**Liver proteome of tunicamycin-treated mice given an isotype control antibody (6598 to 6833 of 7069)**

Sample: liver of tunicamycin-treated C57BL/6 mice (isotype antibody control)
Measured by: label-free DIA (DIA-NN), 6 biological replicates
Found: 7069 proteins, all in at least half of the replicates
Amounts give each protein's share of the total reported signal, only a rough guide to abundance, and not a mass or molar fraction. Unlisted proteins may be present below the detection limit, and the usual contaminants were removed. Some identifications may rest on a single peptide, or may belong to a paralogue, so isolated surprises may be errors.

| gene | protein name | share (ppm) |
| --- | --- | --- |
| Tango6 | Transport and Golgi organization protein 6 homolog | 3.8 |
| Smad4 | Mothers against decapentaplegic homolog 4 | 3.8 |
| Ap4s1 | AP-4 complex subunit sigma-1 | 3.8 |
| Micall1 | MICAL-like protein 1 | 3.8 |
| Rnaseh2c | Ribonuclease H2 subunit C | 3.8 |
| Scaf4 | SR-related and CTD-associated factor 4 | 3.8 |
| Ptprb | Receptor-type tyrosine-protein phosphatase beta | 3.8 |
| Daxx | Death domain-associated protein 6 | 3.8 |
| Clec16a | Protein CLEC16A | 3.8 |
| Rbm34 | RNA-binding protein 34 | 3.8 |
| Slc6a9 | Sodium- and chloride-dependent glycine transporter 1 | 3.7 |
| Cdk12 | Cyclin-dependent kinase 12 | 3.7 |
| Sort1 | Sortilin | 3.7 |
| Lyz2/Lyz1 | Lysozyme C-2 | 3.7 |
| Xpc | DNA repair protein complementing XP-C cells homolog | 3.7 |
| Stard3 | StAR-related lipid transfer protein 3 | 3.7 |
| Srek1ip1 | Protein SREK1IP1 | 3.7 |
| Ift20 | Intraflagellar transport protein 20 homolog | 3.7 |
| Pabir1 | P2R1A-PPP2R2A-interacting phosphatase regulator 1 | 3.7 |
| Drosha | Ribonuclease 3 | 3.7 |
| Hmgn1 | Non-histone chromosomal protein HMG-14 | 3.7 |
| Alkbh7 | Alpha-ketoglutarate-dependent dioxygenase alkB homolog 7, mitochondrial | 3.7 |
| Cadm3 | Cell adhesion molecule 3 | 3.7 |
| Oit3 | Oncoprotein-induced transcript 3 protein | 3.7 |
| Mblac2 | Acyl-coenzyme A thioesterase MBLAC2 | 3.7 |
| Fkbpl | FK506-binding protein-like | 3.7 |
| Immp1l | Mitochondrial inner membrane protease subunit 1 | 3.7 |
| Rprd1a/Rprd1b | Regulation of nuclear pre-mRNA domain-containing protein 1A | 3.7 |
| Knop1 | Lysine-rich nucleolar protein 1 | 3.6 |
| Cdk2ap1 | Cyclin-dependent kinase 2-associated protein 1 | 3.6 |
| Pstpip2 | Proline-serine-threonine phosphatase-interacting protein 2 | 3.6 |
| Gmeb2 | Glucocorticoid modulatory element-binding protein 2 | 3.6 |
| Znf511 | Zinc finger protein 511 | 3.6 |
| Yipf2 | Protein YIPF2 | 3.6 |
| Zdhhc6 | Palmitoyltransferase ZDHHC6 | 3.6 |
| Laptm4a | Lysosomal-associated transmembrane protein 4A | 3.6 |
| Nek6 | Serine/threonine-protein kinase Nek6 | 3.6 |
| Tmem143 | Transmembrane protein 143 | 3.6 |
| Cyba | Cytochrome b-245 light chain | 3.6 |
| Col6a1 | Collagen alpha-1(VI) chain | 3.6 |
| Nek4 | Serine/threonine-protein kinase Nek4 | 3.6 |
| Aplp2 | Amyloid beta precursor like protein 2 | 3.6 |
| Agap1 | Arf-GAP with GTPase, ANK repeat and PH domain-containing protein 1 | 3.6 |
| Nktr | NK-tumor recognition protein | 3.6 |
| Crtc1 | CREB-regulated transcription coactivator 1 | 3.6 |
| Smg7 | Nonsense-mediated mRNA decay factor SMG7 | 3.6 |
| Tspan4 | Tetraspanin-4 | 3.6 |
| Gemin7 | Gem-associated protein 7 | 3.6 |
| Sp3 | Transcription factor Sp3 | 3.5 |
| Tmem175 | Endosomal/lysosomal proton channel TMEM175 | 3.5 |
| Arhgap21 | Rho GTPase-activating protein 21 | 3.5 |
| Nacc1 | Nucleus accumbens-associated protein 1 | 3.5 |
| Arl15 | ADP-ribosylation factor-like protein 15 | 3.5 |
| Znf24 | Zinc finger protein 24 | 3.5 |
| Recql4 | ATP-dependent DNA helicase Q4 | 3.5 |
| Rfxap | Regulatory factor X-associated protein | 3.5 |
| Icmt | Protein-S-isoprenylcysteine O-methyltransferase | 3.5 |
| Mphosph10 | U3 small nucleolar ribonucleoprotein protein MPP10 | 3.5 |
| Znf771 | Zinc finger protein 771 | 3.5 |
| Pacs1 | Phosphofurin acidic cluster sorting protein 1 | 3.5 |
| Xkr9 | XK-related protein 9 | 3.5 |
| Ankrd44 | Serine/threonine-protein phosphatase 6 regulatory ankyrin repeat subunit B | 3.5 |
| Vcpkmt | Protein N-lysine methyltransferase METTL21D | 3.5 |
| Fam193a | Protein FAM193A | 3.5 |
| Ccpg1 | Cell cycle progression protein 1 | 3.5 |
| Dynlt1 | Dynein light chain Tctex-type 1 | 3.5 |
| Pou2f1 | POU domain, class 2, transcription factor 1 | 3.5 |
| Naa40 | N-alpha-acetyltransferase 40 | 3.5 |
| Ttc39a | Tetratricopeptide repeat protein 39A | 3.5 |
| Epha2 | Ephrin type-A receptor 2 | 3.5 |
| Rce1 | CAAX prenyl protease 2 | 3.5 |
| Plpp6 | Polyisoprenoid diphosphate/phosphate phosphohydrolase PLPP6 | 3.5 |
| Naaa | N-acylethanolamine-hydrolyzing acid amidase | 3.4 |
| Fam76a | Protein FAM76A | 3.4 |
| Birc2 | Baculoviral IAP repeat-containing protein 2 | 3.4 |
| Slc7a11 | Cystine/glutamate transporter | 3.4 |
| Pdp1 | [Pyruvate dehydrogenase [acetyl-transferring]]-phosphatase 1, mitochondrial | 3.4 |
| Emsy | BRCA2-interacting transcriptional repressor EMSY | 3.4 |
| Mrtfa | Myocardin-related transcription factor A | 3.4 |
| Cd180 | CD180 antigen | 3.4 |
| Slc2a8 | Solute carrier family 2, facilitated glucose transporter member 8 | 3.4 |
| Ptgis | Prostacyclin synthase | 3.4 |
| Nr1h4 | Bile acid receptor | 3.4 |
| Slc30a10 | Calcium/manganese antiporter SLC30A10 | 3.4 |
| Scap | Sterol regulatory element-binding protein cleavage-activating protein | 3.4 |
| Arl6 | ADP-ribosylation factor-like protein 6 | 3.4 |
| Rap1gap2 | Rap1 GTPase-activating protein 2 | 3.4 |
| Abl2 | Tyrosine-protein kinase ABL2 | 3.4 |
| Chlsn | Cholesin | 3.4 |
| Pomp | Proteasome maturation protein | 3.4 |
| Plekhm1 | Pleckstrin homology domain-containing family M member 1 | 3.4 |
| Capn5 | Calpain-5 | 3.4 |
| Tmem65 | Transmembrane protein 65 | 3.3 |
| Gorab | RAB6-interacting golgin | 3.3 |
| Cwc25 | Pre-mRNA-splicing factor CWC25 homolog | 3.3 |
| Txnip | Thioredoxin-interacting protein | 3.3 |
| Tbc1d7 | TBC1 domain family member 7 | 3.3 |
| Tnrc6a | Trinucleotide repeat-containing gene 6A protein | 3.3 |
| Saa4 | Serum amyloid A-4 protein | 3.3 |
| Atp11b | Phospholipid-transporting ATPase IF | 3.3 |
| Ppp1r13b/Tp53bp2 | Apoptosis-stimulating of p53 protein 1 | 3.3 |
| Rnf135 | E3 ubiquitin-protein ligase RNF135 | 3.3 |
| Mtfmt | Methionyl-tRNA formyltransferase, mitochondrial | 3.3 |
| Zdhhc3 | Palmitoyltransferase ZDHHC3 | 3.3 |
| Homer2 | Homer protein homolog 2 | 3.3 |
| Nme4 | Nucleoside diphosphate kinase, mitochondrial | 3.2 |
| Tyrp1 | 5,6-dihydroxyindole-2-carboxylic acid oxidase | 3.2 |
| Slc1a4 | Neutral amino acid transporter A | 3.2 |
| Igh-VJ558 | Ig heavy chain V region 108A | 3.2 |
| Ift22 | Intraflagellar transport protein 22 homolog | 3.2 |
| Pdxp | Chronophin | 3.2 |
| Supt4h1a/Supt4h1b | Transcription elongation factor SPT4-A | 3.2 |
| Pold3 | DNA polymerase delta subunit 3 | 3.2 |
| Mad2l1 | Mitotic spindle assembly checkpoint protein MAD2A | 3.2 |
| Abca1 | Phospholipid-transporting ATPase ABCA1 | 3.2 |
| Stn1 | CST complex subunit STN1 | 3.2 |
| Myo10 | Unconventional myosin-X | 3.2 |
| Bcar3 | Breast cancer anti-estrogen resistance protein 3 homolog | 3.2 |
| Fgd4 | FYVE, RhoGEF and PH domain-containing protein 4 | 3.2 |
| Q3UE31 | Uncharacterized protein KIAA0930 homolog | 3.2 |
| Cd68 | Macrosialin | 3.2 |
| Rab34 | Ras-related protein Rab-34 | 3.1 |
| Eif2ak4 | eIF-2-alpha kinase GCN2 | 3.1 |
| Gpr108 | Protein GPR108 | 3.1 |
| Lrch3 | DISP complex protein LRCH3 | 3.1 |
| Gimap8 | GTPase IMAP family member 8 | 3.1 |
| Surf2 | Surfeit locus protein 2 | 3.1 |
| Prkcq | Protein kinase C theta type | 3.1 |
| Nek3 | Serine/threonine-protein kinase Nek3 | 3.1 |
| Hdac8 | Histone deacetylase 8 | 3.1 |
| Btbd9 | BTB/POZ domain-containing protein 9 | 3.1 |
| Tlk1 | Serine/threonine-protein kinase tousled-like 1 | 3.1 |
| Map2k7 | Dual specificity mitogen-activated protein kinase kinase 7 | 3.1 |
| Cyth1 | Cytohesin-1 | 3.1 |
| Rogdi | Protein rogdi homolog | 3.1 |
| Emc9 | ER membrane protein complex subunit 9 | 3.1 |
| Ndor1 | NADPH-dependent diflavin oxidoreductase 1 | 3.1 |
| Hspa12b | Heat shock 70 kDa protein 12B | 3.1 |
| Mdc1 | Mediator of DNA damage checkpoint protein 1 | 3.1 |
| Mettl14 | N(6)-adenosine-methyltransferase non-catalytic subunit METTL14 | 3.1 |
| Tmem106a | Transmembrane protein 106A | 3 |
| Dnajc28 | DnaJ homolog subfamily C member 28 | 3 |
| Smarcd3/Smarcd2 | SWI/SNF-related matrix-associated actin-dependent regulator of chromatin subfamily D member 3 | 3 |
| Virma | Protein virilizer homolog | 3 |
| Grcc10 | Protein C10 | 3 |
| Grk6/Grk5 | G protein-coupled receptor kinase 6 | 3 |
| Phc2 | Polyhomeotic-like protein 2 | 3 |
| Kif2c | Kinesin-like protein KIF2C | 3 |
| Paqr3 | Progestin and adipoQ receptor family member 3 | 3 |
| Arap3 | Arf-GAP with Rho-GAP domain, ANK repeat and PH domain-containing protein 3 | 3 |
| Uqcc4 | Ubiquinol-cytochrome c reductase complex assembly factor 4 | 3 |
| Cib1 | Calcium and integrin-binding protein 1 | 3 |
| Tbpl1 | TATA box-binding protein-like 1 | 3 |
| Slc12a9 | Solute carrier family 12 member 9 | 2.9 |
| Tmbim1 | Protein lifeguard 3 | 2.9 |
| Fbxw11 | F-box/WD repeat-containing protein 11 | 2.9 |
| Hhex | Hematopoietically-expressed homeobox protein Hhex | 2.9 |
| Tmem267 | Transmembrane protein 267 | 2.9 |
| Tada3 | Transcriptional adapter 3 | 2.9 |
| Cox11 | Cytochrome c oxidase assembly protein COX11, mitochondrial | 2.9 |
| Homer1 | Homer protein homolog 1 | 2.9 |
| Rbis | Ribosomal biogenesis factor | 2.9 |
| Chd2/Chd1 | Chromodomain-helicase-DNA-binding protein 2 | 2.9 |
| Ighmbp2 | DNA-binding protein SMUBP-2 | 2.9 |
| Prkd2/Prkd3 | Serine/threonine-protein kinase D2 | 2.9 |
| Lpcat2 | Lysophosphatidylcholine acyltransferase 2 | 2.9 |
| Sys1 | Protein SYS1 homolog | 2.9 |
| Abhd17a | Alpha/beta hydrolase domain-containing protein 17A | 2.9 |
| Crtc2 | CREB-regulated transcription coactivator 2 | 2.9 |
| Dhx40 | Probable ATP-dependent RNA helicase DHX40 | 2.9 |
| Vezt | Vezatin | 2.9 |
| Coil | Coilin | 2.9 |
| Gimap5 | GTPase IMAP family member 5 | 2.9 |
| Fam234b | Protein FAM234B | 2.9 |
| Mapkap1 | Target of rapamycin complex 2 subunit MAPKAP1 | 2.9 |
| Hdac4 | Histone deacetylase 4 | 2.9 |
| Prkag2 | 5'-AMP-activated protein kinase subunit gamma-2 | 2.8 |
| Efcab14 | EF-hand calcium-binding domain-containing protein 14 | 2.8 |
| Slc4a2 | Anion exchange protein 2 | 2.8 |
| Ptprs/Ptprd | Receptor-type tyrosine-protein phosphatase S | 2.8 |
| Nfkbia | NF-kappa-B inhibitor alpha | 2.8 |
| Calcoco1 | Calcium-binding and coiled-coil domain-containing protein 1 | 2.8 |
| Alg1 | Chitobiosyldiphosphodolichol beta-mannosyltransferase | 2.8 |
| Apbb1ip | Amyloid beta A4 precursor protein-binding family B member 1-interacting protein | 2.8 |
| Alg14 | UDP-N-acetylglucosamine transferase subunit ALG14 | 2.8 |
| Tti1 | TELO2-interacting protein 1 homolog | 2.8 |
| Tprn | Taperin | 2.8 |
| H3c1/H3c2 | Histone H3.1 | 2.8 |
| Tasor2 | Protein TASOR 2 | 2.8 |
| Sox12 | Transcription factor SOX-12 | 2.8 |
| Nagpa | N-acetylglucosamine-1-phosphodiester alpha-N-acetylglucosaminidase | 2.8 |
| Nup42 | Nucleoporin NUP42 | 2.8 |
| Lrrc8c | Volume-regulated anion channel subunit LRRC8C | 2.8 |
| Nxt1 | NTF2-related export protein 1 | 2.8 |
| Pagr1a | PAXIP1-associated glutamate-rich protein 1A | 2.8 |
| Nthl1 | Endonuclease III-like protein 1 | 2.7 |
| Nsmce2 | E3 SUMO-protein ligase NSE2 | 2.7 |
| Znf592 | Zinc finger protein 592 | 2.7 |
| Usp30 | Ubiquitin carboxyl-terminal hydrolase 30 | 2.7 |
| Kntc1 | Kinetochore-associated protein 1 | 2.7 |
| Timm10b | Mitochondrial import inner membrane translocase subunit Tim10 B | 2.7 |
| Nudt18 | 8-oxo-dGDP phosphatase NUDT18 | 2.7 |
| Taf8 | Transcription initiation factor TFIID subunit 8 | 2.7 |
| Adgrl2 | Adhesion G protein-coupled receptor L2 | 2.7 |
| Znf280c | Zinc finger protein 280C | 2.7 |
| Pcnt | Pericentrin | 2.7 |
| Sting1 | Stimulator of interferon genes protein | 2.7 |
| Get1 | Guided entry of tail-anchored proteins factor 1 | 2.7 |
| Dhdds | Dehydrodolichyl diphosphate synthase complex subunit Dhdds | 2.7 |
| Mplkip | M-phase-specific PLK1-interacting protein | 2.7 |
| Phip | PH-interacting protein | 2.7 |
| Tnfaip8l1 | Tumor necrosis factor alpha-induced protein 8-like protein 1 | 2.7 |
| Cbll1 | E3 ubiquitin-protein ligase Hakai | 2.7 |
| Mterf3 | Transcription termination factor 3, mitochondrial | 2.7 |
| Mga | MAX gene-associated protein | 2.7 |
| Arl2bp | ADP-ribosylation factor-like protein 2-binding protein | 2.7 |
| Zfp36l2 | mRNA decay activator protein ZFP36L2 | 2.7 |
| Romo1 | Reactive oxygen species modulator 1 | 2.7 |
| Erf | ETS domain-containing transcription factor ERF | 2.6 |
| Smim7 | Small integral membrane protein 7 | 2.6 |
| Brd8 | Bromodomain-containing protein 8 | 2.6 |
| N4bp2l2 | NEDD4-binding protein 2-like 2 | 2.6 |
| Nfya | Nuclear transcription factor Y subunit alpha | 2.6 |
| Tcp11l2 | T-complex protein 11-like protein 2 | 2.6 |
| Cep97 | Centrosomal protein of 97 kDa | 2.6 |
| Pick1 | PRKCA-binding protein | 2.6 |
| Lrat | Lecithin retinol acyltransferase | 2.6 |
| Nprl3 | GATOR1 complex protein NPRL3 | 2.6 |
| Fut11 | GDP-fucose protein O-fucosyltransferase 4 | 2.6 |
| Slc17a2 | Sodium-dependent phosphate transport protein 3 | 2.6 |
| Ten1 | CST complex subunit TEN1 | 2.6 |
| Colec11 | Collectin-11 | 2.6 |
| Ccdc102a | Coiled-coil domain-containing protein 102A | 2.5 |
| Dbn1 | Drebrin | 2.5 |
| Hps5 | BLOC-2 complex member HPS5 | 2.5 |
| Jmjd1c | Probable JmjC domain-containing histone demethylation protein 2C | 2.5 |